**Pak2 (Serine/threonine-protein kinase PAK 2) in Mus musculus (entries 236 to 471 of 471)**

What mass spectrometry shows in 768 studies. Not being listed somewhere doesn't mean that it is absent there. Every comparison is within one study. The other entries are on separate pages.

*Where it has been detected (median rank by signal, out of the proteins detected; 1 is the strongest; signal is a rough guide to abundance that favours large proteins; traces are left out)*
- type II pneumocytes: #800 of 1600 (1 study)
- saliva: #1000 of 2700 (1 study)
- Neuro-2a cells: #1400 of 5200 (4 studies, 1200 to 2300)
- frontal cortex: #1500 of 5400 (2 studies, 1100 to 1800)
- diaphragm: #1600 of 6100 (1 study)
- mini-oocytes: #1600 of 6000 (1 study)
- colon enterocytes: #790 of 1500 (1 study)
- J774A.1 cells: #1600 of 5900 (1 study)
- skin: #1100 of 2700 (3 studies, 680 to 1400)
- primary hepatocytes: #1500 of 4900 (2 studies, 1300 to 1600)
- kidney: #1500 of 5200 (23 studies, middle half 1200 to 2000)
- muscle satellite cells: #1100 of 2700 (1 study)
- CGR8 cells: #1600 of 6000 (1 study)
- RIL-175 cells: #930 of 1900 (1 study)
- hepatocytes: #1700 of 6600 (3 studies, 1200 to 2900)
- embryo: #1600 of 5400 (2 studies, 830 to 2300)
- cone photoreceptors: #720 of 1100 (1 study)
- testis: #1600 of 5200 (9 studies, middle half 1300 to 1800)
- intestinal epithelial cells: #1900 of 7300 (1 study)
- ventral tegmental area: #1200 of 3200 (1 study)
- brown adipose tissue: #1500 of 4500 (10 studies, middle half 1100 to 1600)
- cerebral cortex: #1600 of 5000 (13 studies, middle half 1100 to 2100)
- morula: #1500 of 4300 (2 studies, 1400 to 1500)
- prostate: #1200 of 3100 (2 studies, 1100 to 1400)
- forepaw: #1300 of 3500 (1 study)
- thalamus: #2100 of 8800 (1 study)
- NSC-34 cells: #1800 of 6300 (1 study)
- naive CD4+ T cells: #1300 of 3500 (4 studies, 150 to 2300)
- hippocampus: #1500 of 4400 (38 studies, middle half 1200 to 1900)
- right ventricle: #1600 of 4900 (3 studies, 1100 to 1900)
- muscle-tendon junction: #1300 of 3400 (1 study)
- spermatogonia: #1800 of 5900 (2 studies, 1700 to 1900)
- back skin: #1400 of 3600 (1 study)
- blood plasma: #1200 of 2400 (1 study)
- late 2-cell embryo: #1700 of 5200 (2 studies, 1500 to 2000)
- C2C12 myoblasts: #990 of 1700 (1 study)
- heart: #1600 of 4200 (27 studies, middle half 1300 to 1800)
- 8-cell embryo: #1500 of 3900 (2 studies, 1400 to 1600)
- 4-cell embryo: #1500 of 3600 (2 studies, 1300 to 1600)
- aortic arch: #1100 of 1900 (2 studies, 730 to 1400)
- cortical cultures (Mus musculus with Human alphaherpesvirus 1): #1600 of 4100 (1 study)
- granulosa cells: #1400 of 3200 (1 study)
- corpus callosum: #1800 of 5100 (2 studies, 1500 to 2100)
- C2C12 myotubes: #1500 of 3800 (3 studies, 750 to 2900)
- round spermatids: #1900 of 6100 (2 studies, 1700 to 2200)
- cardiomyocytes: #1900 of 5800 (2 studies, 970 to 2800)
- reticulocytes: #1100 of 2000 (1 study)
- tendon: #1400 of 3000 (2 studies, 1300 to 1400)
- KP-1 cells: #1500 of 3600 (1 study)
- late 1-cell embryo: #1800 of 5200 (2 studies, 1500 to 2200)
- primary myoblasts: #1800 of 5000 (2 studies, 1400 to 2100)
- Y1 cells: #1500 of 3400 (1 study)
- MH22a cells: #2000 of 6300 (1 study)
- Purkinje cells: #1300 of 2600 (1 study)
- cortex: #1700 of 4200 (3 studies, 850 to 1700)
- liver: #1900 of 5200 (72 studies, middle half 1600 to 2200)
- left ventricle: #1800 of 4900 (4 studies, 1100 to 2100)
- olfactory bulb: #1600 of 3600 (3 studies, 1400 to 1800)
- 1-cell embryo: #1300 of 2500 (1 study)
- MII oocytes: #1900 of 5200 (2 studies, 1700 to 2200)
- 2-cell embryo: #1300 of 2200 (1 study)
- EpH4 cells: #1100 of 1800 (1 study)
- dentate gyrus granule cell layer: #1700 of 3700 (1 study)
- activated CD4+ T cells: #1900 of 4600 (2 studies, 1800 to 1900)
- motor cortex: #1200 of 2100 (1 study)
- nucleus pulposus: #1800 of 4300 (1 study)
- sperm: #1900 of 4600 (2 studies, 1500 to 2300)
- Hepa 1-6 cells: #2200 of 6100 (2 studies, 1500 to 2900)
- spinal cord: #1600 of 3300 (5 studies, 530 to 2000)
- rectus femoris muscle: #1500 of 2700 (1 study)
- cerebrospinal fluid: #1600 of 2800 (1 study)
- hippocampal CA pyramidal cell layer: #1800 of 3800 (1 study)
- full-grown oocytes: #1700 of 3200 (2 studies, 1200 to 2200)
- small intestine epithelium: #2000 of 4200 (2 studies, 1500 to 2500)
- lymph node fibroblastic reticular cells: #1600 of 2800 (1 study)
- circle of Willis: #1900 of 4000 (1 study)
- skeletal muscle: #1900 of 3700 (10 studies, middle half 1500 to 2200)
- cultured hippocampal neurons: #2100 of 4400 (1 study)
- soleus muscle: #2200 of 4800 (5 studies, 1400 to 2900)
- superior mesenteric artery: #1500 of 2400 (1 study)
- forebrain excitatory neurons: #2200 of 4700 (1 study)
- medial prefrontal cortex: #1600 of 2400 (1 study)
- kidney tubules: #2600 of 6100 (2 studies, 2300 to 2900)
- tibialis anterior muscle: #1800 of 3000 (1 study)
- heart infarct border zone: #1800 of 2900 (1 study)
- gastrocnemius muscle: #2000 of 3400 (5 studies, 780 to 2600)
- quadriceps muscle: #2500 of 4700 (2 studies, 2300 to 2600)
- mixed forebrain culture: #2200 of 3300 (1 study)
- mammary xenograft tumor (Homo sapiens with Mus musculus): #4900 of 8100 (1 study)

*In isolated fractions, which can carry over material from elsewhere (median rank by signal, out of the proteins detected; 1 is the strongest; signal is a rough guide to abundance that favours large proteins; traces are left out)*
- T-cell blasts, T-cell immunological synaptosomes: #63 of 3300 (1 study)
- bone marrow, cytoplasm: #390 of 7300 (1 study)
- embryonic fibroblasts, cytoplasm: #240 of 2000 (1 study)
- astrocytes, culture medium: #390 of 3400 (1 study)
- bone marrow neutrophils, neutrophil extracellular traps: #490 of 4600 (1 study)
- blood plasma, extracellular vesicles: #300 of 1500 (1 study)
- C2C12 cells, cytoplasm: #670 of 6900 (1 study)
- 4T1 cells, extracellular vesicles: #270 of 1100 (1 study)
- MH-S cells, extracellular vesicles: #540 of 4300 (1 study)
- iKras PDAC cells, OOPS organic phase: #450 of 2600 (1 study)
- small intestinal epithelial cells, cytosol: #640 of 4900 (1 study)
- brain endothelial cells, extracellular vesicles: #680 of 4900 (1 study)
- bone marrow neutrophils, neutrophil extracellular traps (Mus musculus with SFTS virus): #680 of 4200 (1 study)
- lung, soluble fraction: #480 of 1900 (1 study)
- heart left ventricle, soluble fraction: #830 of 5500 (1 study)
- lung, nuclear extract: #970 of 7400 (1 study)
- brain microvessels, microvascular fragments: #1100 of 9100 (1 study)
- RAW264.7 cells, phagosomes: #610 of 2800 (1 study)
- hippocampus, cytosol: #1100 of 7800 (1 study)
- mesothelial cells, cytosol: #790 of 4200 (1 study)
- MC38 cells, culture medium: #510 of 1800 (1 study)
- retina outer nuclear layer, outer nuclear layer: #690 of 3200 (1 study)
- hepatic stellate cells, cytosol: #700 of 3100 (1 study)
- dermal microvascular endothelial cells, extracellular vesicles: #720 of 3300 (1 study)
- gonadal white adipocytes, culture medium: #1000 of 6900 (1 study)
- cortical cultures, culture medium (Mus musculus with Human alphaherpesvirus 1): #640 of 2600 (1 study)
- cortical cultures, culture medium: #650 of 2500 (1 study)
- intestinal organoids, mitochondria: #690 of 2700 (1 study)
- brain endothelial cells, culture medium: #600 of 2000 (1 study)
- embryonic stem cells, cytosol: #830 of 3300 (1 study)
- T-cell blasts, exosomes: #810 of 3100 (1 study)
- cortical neuron neurites, neurites: #1000 of 4500 (1 study)
- frontal cortex, synaptosomes: #810 of 3000 (1 study)
- brain, mitochondria: #830 of 3100 (1 study)
- primary myoblasts, cytoplasm: #930 of 3800 (1 study)
- cerebral cortex, synaptoneurosomes: #1400 of 8600 (1 study)
- bone marrow, membranes: #1400 of 8500 (1 study)
- retina photoreceptor segments, photoreceptor segments: #850 of 3000 (1 study)
- embryonic fibroblasts, membranes: #950 of 3700 (1 study)
- cerebral cortex, cytosol: #1400 of 8200 (1 study)
- striatum, synaptosomes: #1400 of 7800 (1 study)
- GT1-7 cells, mitochondria: #960 of 3400 (1 study)
- GT1-7 cells, light organelle pellet: #970 of 3500 (1 study)
- pancreas, soluble fraction: #1200 of 4000 (1 study)
- kidney, nuclear extract: #1600 of 7200 (1 study)
- stem cells, chromatin: #1300 of 4300 (1 study)
- cerebral cortex, synaptosomes: #1900 of 8100 (1 study)
- embryonic stem cells, chromatin: #2000 of 7900 (1 study)
- hippocampus, synaptosomes: #2100 of 8100 (1 study)

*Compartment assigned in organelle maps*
- cytosol: E14TG2a cells
- cytoplasm: liver

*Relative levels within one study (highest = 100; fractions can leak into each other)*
- thymus 100, spleen 76, lung 74
- cultured microglia 100, BV-2 cells 51, microglia 48
- brain 100, kidney 55, liver 45
- bone marrow 100, spleen 88, lung 74, gonadal adipose tissue 68, down to skeletal muscle 23
- fractions of neural stem cells: cytosol 100, whole 88, nucleus 17

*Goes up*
- blastocyst vs full-grown oocyte [blastocysts from C57BL/6J female x PWK/PhJ male mice, cultured in vitro from 8-cell embryos vs full-grown oocytes of C57BL/6J female mice]: 2.8x (n=2)
- 4 weeks high-fat diet then 4 weeks chow vs 8 weeks regular chow [epididymal visceral white adipose tissue of mice]: 1.8x (n=5)
- day 4 neutrophils vs day 0 progenitors, control cells [neutrophils differentiated from mouse Hoxb8 cells for 4 days vs mouse Hoxb8 cell-derived progenitors, before differentiation]: 2.4x (n=3)
- unilateral ureteral obstruction vs sham operation [kidney of adult mice]: 2x (n=5)
- MYC-driven hepatocellular carcinoma (MYC on) vs normal liver (MYC off) [liver of LAP-tTA/tetO-MYC mice]: 2.4x (n=9)
- hepatocyte Tsc1 knockout with RagA GTP vs wild type [livers of adult female mice after 24 h fasting]: 1.4x (n=4)
- hepatocyte-specific Atg7 knockout vs control [cytoplasmic fraction of livers from 3-month-old C57BL/6 mice]: 2.3x
- hepatocyte Atg7 knockout with p62 S351A vs control [cytoplasmic fraction of livers from 3-month-old C57BL/6 mice]: 2x
- Neisseria OMVs (50 µg/mL, 24 h) vs PBS [mouse macrophages in culture]: 1.5x (n=3)
- 4F mini-oocytes (day 21) vs in vivo fully grown oocytes [oocyte-like cells (mini-oocytes) induced in culture from mouse embryonic stem cells vs fully grown oocytes collected from ovaries of mice]: 2.4x (n=3)
- 8F mini-oocytes (day 21) vs in vivo fully grown oocytes [oocyte-like cells (mini-oocytes) induced in culture from mouse embryonic stem cells vs fully grown oocytes collected from ovaries of mice]: 2.7x (n=3)
- monocytic MDSC vs TAM [purified monocytic myeloid-derived suppressor cells differentiated ex vivo from bone marrow of C57BL/6 mice vs ex vivo differentiated bone marrow-derived myeloid cells of C57BL/6 mice cultured in B16F0-MCSF conditioned medium]: 3.8x (n=3)
- 24 h 2D culture of primary hepatocytes vs whole liver [primary hepatocytes isolated from liver of adult male C57BL/6NTac mice and 2D-cultured vs liver of adult male C57BL/6NTac mice]: 1.6x (n=8)
- Maea conditional knockout (Vav1-Cre) vs wild type [sorted blood reticulocytes of mice]: 1.4x (n=2)
- Pkp2 conditional knockout vs control [right ventricle of mice]: 1.4x (n=5)
- human aromatase overexpression (AROM+) vs wild type [testis of 11-month-old male mice]: 1.8x (n=3)
- NHWD870 (4 mg/kg, 3 weeks) vs untreated [testis of six-week-old male C57 mice]: 1.3x (n=3)
- exercise training vs sedentary [triceps muscle of mice]: 2.5x (n=5)

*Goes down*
- angiotensin II infusion vs saline [aorta segments of adult male Apoe-/- mice]: 1.7x (n=48)
- aged vs postnatal day 25 [brain of mice]: 3.1x (n=3)
- CD3/CD28 stimulation for 48 h vs not stimulated, Foxk1 knockout [CD8+ T cells from wild-type mice]: 1.6x (n=4)
- wild-type C. rodentium-attached cells (6 dpi) vs uninfected [EpCAM+ colonic epithelial cells sorted from distal colon of C57BL/6 mice]: 2.5x (n=3)
- CRM12 C. rodentium-attached cells (6 dpi) vs uninfected [EpCAM+ colonic epithelial cells sorted from distal colon of C57BL/6 mice]: 2.5x (n=3)
- CYLD-deficient vs wild-type, day 4 of reprogramming [mouse embryonic fibroblasts and early iPSC colonies during reprogramming with Yamanaka factors]: 1.6x (n=3)
- differentiated enterocyte-like state (Wnt inhibition with IWP-2) vs crypt-like state (Wnt stimulation with CHIR99021) [mini-gut organoids grown from mouse Lgr5+ intestinal stem cells in Matrigel]: 1.5x (n=3)
- differentiated (Wnt inhibition, IWP-2) vs crypt-like (Wnt stimulation, CHIR99021) [mini-gut organoids grown in Matrigel from mouse Lgr5+ intestinal stem cells]: 1.5x (n=3)
- AML1-ETO-driven vs MLL-AF9-driven leukemia [leukemia stem cell-enriched GFP+Kit+ bone marrow cells from mice transplanted with LSK cells transduced with an oncogene]: 1.6x (n=4)
- p62 T352A knock-in vs p62 wild type, both with hepatocyte Atg7 knockout [cytoplasmic fraction of livers from 3-month-old C57BL/6 mice]: 2.1x
- osmotic stress (sucrose 450 mosm/L, 24 h) vs control medium, both mock transfected [mouse embryonic fibroblast (MEF) cells]: 1.8x (n=5)
- osmotic stress (sucrose 450 mosm/L, 24 h) vs control medium, both Bpgm knockdown [mouse embryonic fibroblast (MEF) cells]: 1.6x (n=5)
- zygotene vs leptotene spermatocytes [sorted male germ cells from mouse testis]: 2.7x (n=3)
- early pachytene vs zygotene spermatocytes [sorted male germ cells from mouse testis]: 1.7x (n=3)

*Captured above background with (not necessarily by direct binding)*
- astrocyte TurboID pull-down vs tdTomato control pull-down, both PBS-injected [streptavidin pull-downs of biotinylated proteins from cortex of adult mice with astrocyte-specific AAV expression]: 3.3x (n=3)
- astrocyte TurboID pull-down vs tdTomato control pull-down, both LPS-injected [streptavidin pull-downs of biotinylated proteins from cortex of adult mice with astrocyte-specific AAV expression]: 6.2x (n=3)
- FZD4-BioID pull-down vs GFP-BioID pull-down [streptavidin pull-downs of V5-FZD4-BioID from mouse bEnd.3 brain endothelial cells vs streptavidin pull-downs of GFP-BioID from mouse bEnd.3 brain endothelial cells]: 2.6x (n=2)
- TH-Cre;Rosa26-TurboID biotinylated-protein pull-down vs wild-type without TurboID [streptavidin pull-downs from brainstem of adult mice]: 2.4x (n=3)
- BIN1 isoform 1-TurboID vs cytosolic TurboID proximity labeling [streptavidin pull-downs of TurboID-biotinylated proteins from hippocampus-cortex of adult C57BL/6J mice expressing TurboID in neurons after 5 days of biotin in drinking water]: 2x (n=9)
- HRP-coated E. coli phagosome labeling vs unlabeled E. coli control [phagosome lumen proximity-labeling pull-downs from immortalized mouse bone marrow-derived macrophages]: 2x (n=3)
- BirA*-GIT1 proximity labelling vs BirA* alone [streptavidin pull-downs of biotinylated proteins from mouse im-PSC-C2 pancreatic fibroblasts]: 68x (n=3)
- BirA*-ILK proximity labelling vs BirA* control [streptavidin pull-downs of biotinylated proteins from mouse im-PSC-C2 pancreatic fibroblasts]: 2.5x (n=3)
- BirA*-PINCH proximity labelling vs BirA* control [streptavidin pull-downs of biotinylated proteins from mouse im-PSC-C2 pancreatic fibroblasts]: 2.4x (n=3)
- BirA*-β-Pix proximity labelling vs BirA* control [streptavidin pull-downs of biotinylated proteins from mouse im-PSC-C2 pancreatic fibroblasts]: 630x (n=3)
- BirA*-α-parvin proximity labelling vs BirA* control [streptavidin pull-downs of biotinylated proteins from mouse im-PSC-C2 pancreatic fibroblasts]: 5.3x (n=3)
- APEX2 labeling vs APEX2-negative control [streptavidin pull-downs from medial forebrain bundle of adult mice with APEX2 expressed in dopaminergic neurons]: quantified only in MFB APEX2 (n=4)
- PSD-targeted TurboID vs no TurboID [streptavidin pull-downs from somatosensory cortex of Tlx3-Cre mice (layer 5 IT neurons)]: quantified only in Tlx3 PSD (n=2)
- PSD-targeted TurboID vs no TurboID [streptavidin pull-downs from somatosensory cortex of Sim1-Cre mice (layer 5 PT neurons)]: quantified only in Sim1 PSD (n=2)

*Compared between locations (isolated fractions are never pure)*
- brain capillary fraction vs whole brain lysate [Mus musculus]: 2.6x lower (n=4)
- isolated brain endothelial cells vs full brain tissue [Mus musculus]: 1.6x higher (n=4)
- cerebellum vs hippocampus, males [Mus musculus synaptic membranes]: 1.9x lower (n=4)
- nuclear extract vs cytosolic fraction [fractions of E14 mouse embryonic stem cells]: 6x lower (n=2)
- kidney vs brain [Mus musculus]: 1.4x lower (n=2)
- kidney vs brain [Mus musculus]: 1.8x lower (n=2)
- kidney vs liver, ZT4 [Mus musculus nuclear extract]: 3.4x higher (n=3)
- kidney vs liver, ZT7 [Mus musculus nuclear extract]: 2.5x higher (n=3)
- liver vs brain [Mus musculus]: 2.2x lower (n=2)
- lung vs kidney [Mus musculus]: quantified only in lung (n=3)
- lung vs liver, ZT7 [Mus musculus nuclear extract]: 6.1x higher (n=3)
- lung vs liver, ZT10 [Mus musculus nuclear extract]: 2.9x higher (n=3)
- nucleus vs whole cell input [mouse neural stem cells]: 4.8x lower (n=4)
- nucleus vs cytosol [mouse neural stem cells]: 5.4x lower (n=4)
- sorted mast cells vs total peritoneal exudate cells [Mus musculus]: 1.5x lower (n=6)
- podocytes vs endothelial cells [Mus musculus]: 2.1x lower (n=5)
- exosomes vs parental cell lysate [Mus musculus T-cell blasts]: 12x lower (n=3)
- TIS vs parental cell lysate [Mus musculus T-cell blasts]: 7.7x lower (n=3)
- exosomes vs parental cell lysate [Mus musculus T-cell blasts]: 1.7x higher (n=3)

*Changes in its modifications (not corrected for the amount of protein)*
- S132 phosphorylation (Q8CIN4): insulin (100 nM, 10 min) vs no insulin, in control cells [mouse 3T3-L1 adipocytes differentiated in culture]: 2x lower (n=6)
- S132 phosphorylation (Q8CIN4): TNF vs untreated, both insulin-stimulated [mouse 3T3-L1 adipocytes differentiated in culture]: 2.2x higher (n=4)
- S132 phosphorylation (Q8CIN4): Fgfr2 lacking exon 18 fused to Bicc1 vs full-length Fgfr2 fused to Bicc1 [mouse NMuMG mammary epithelial cells stably expressing the indicated construct]: 2x lower (n=3)
- S141 phosphorylation (Q8CIN4): dexamethasone vs untreated, both insulin-stimulated [mouse 3T3-L1 adipocytes differentiated in culture]: 2.6x higher (n=4)
- S141 phosphorylation (Q8CIN4): dexamethasone vs untreated, both unstimulated [mouse 3T3-L1 adipocytes differentiated in culture]: 2.8x higher (n=4)
- S141 phosphorylation (Q8CIN4): 32 °C vs 37 °C, both in 350 mOsm/l medium [quiescent primary lung fibroblasts from mice, grown to confluence in culture]: 1.6x lower (n=2)
- S152 phosphorylation (Q8CIN4): HBSS starvation (1 h) vs fed DMEM, in ULK1-re-expressing cells [ULK1/ULK2 double knockout mouse embryonic fibroblasts]: 1.8x lower (n=5)
- S152 phosphorylation (Q8CIN4): etoposide (0.5 µM, 4 h) vs untreated [mouse embryonic stem cells grown in SILAC medium]: 1.9x higher (n=2)
- S152 phosphorylation (UID114624): 1 Gy X-rays vs unirradiated, 5 min after irradiation [mouse IB10 embryonic stem cells]: 1.7x lower (n=6)
- S152 phosphorylation (UID114624): 0.1 Gy X-rays vs unirradiated, 0.5 h after irradiation [mouse IB10 embryonic stem cells]: 1.6x lower (n=6)
- S152 phosphorylation (Q8CIN4): pilocarpine-induced status epilepticus vs mock treatment, both 24 h after, diazepam given to both [hippocampus of adult male C57BL/6N mice]: 1.4x higher (n=4)
- S2 phosphorylation (Q8CIN4): JAK2 V617F vs wild-type JAK2, both untreated [mouse Ba/F3 pro-B cells expressing JAK2]: 1.7x lower (n=4)
- S2 phosphorylation (Q8CIN4): MEK inhibitor vs DMSO [mouse Ba/F3 pro-B cells expressing JAK2 V617F]: 1.7x higher (n=4)
- S2 phosphorylation (Q8CIN4): Ybx1 shRNA knockdown vs non-targeting shRNA [mouse Ba/F3 pro-B cells expressing JAK2 V617F]: 1.6x lower (n=4)
- S2 phosphorylation (Q8CIN4): ErbB2 knock-in with ERRα knockout vs wild type [hearts of 15-week-old male FVB mice]: 5.1x higher (n=5)
- S20 phosphorylation (Q8CIN4): JAK2 V617F vs wild-type JAK2, both untreated [mouse Ba/F3 pro-B cells expressing JAK2]: 2.7x lower (n=4)
- S20 phosphorylation (Q8CIN4): EPO vs untreated, wild-type JAK2 [mouse Ba/F3 pro-B cells expressing JAK2]: 2.2x higher (n=4)
- S20 phosphorylation (Q8CIN4): ruxolitinib and EPO vs EPO alone, wild-type JAK2 [mouse Ba/F3 pro-B cells expressing JAK2]: 2.5x lower (n=4)
- T143 phosphorylation (Q8CIN4): chronic insulin vs untreated, both insulin-stimulated [mouse 3T3-L1 adipocytes differentiated in culture]: 2x higher (n=4)
- T143 phosphorylation (Q8CIN4): chronic insulin vs untreated, both unstimulated [mouse 3T3-L1 adipocytes differentiated in culture]: 2.3x higher (n=4)
- T154 phosphorylation (Q8CIN4): insulin (100 nM, 10 min) vs no insulin, in dexamethasone-treated cells [mouse 3T3-L1 adipocytes differentiated in culture]: 3.4x higher (n=4)
- T154 phosphorylation (Q8CIN4): dexamethasone vs untreated, both insulin-stimulated [mouse 3T3-L1 adipocytes differentiated in culture]: 1.6x higher (n=4)
- T154 phosphorylation (Q8CIN4): TNF vs untreated, both insulin-stimulated [mouse 3T3-L1 adipocytes differentiated in culture]: 2.4x higher (n=4)
- T169 phosphorylation (Q8CIN4): 450 mOsm/l medium vs 350 mOsm/l control, both at 37 °C [quiescent primary lung fibroblasts from mice, grown to confluence in culture]: 1.4x higher (n=2)
- Y194 phosphotyrosine (Q8CIN4): Fgfr2 lacking exon 18 vs full-length Fgfr2 [mouse NMuMG mammary epithelial cells stably expressing the indicated construct]: 3.2x lower (n=3)
- Y453 phosphotyrosine (Q8CIN4): Fgfr2 lacking exon 18 vs full-length Fgfr2 [mouse NMuMG mammary epithelial cells stably expressing the indicated construct]: quantified only in Fgfr2-FL (n=3)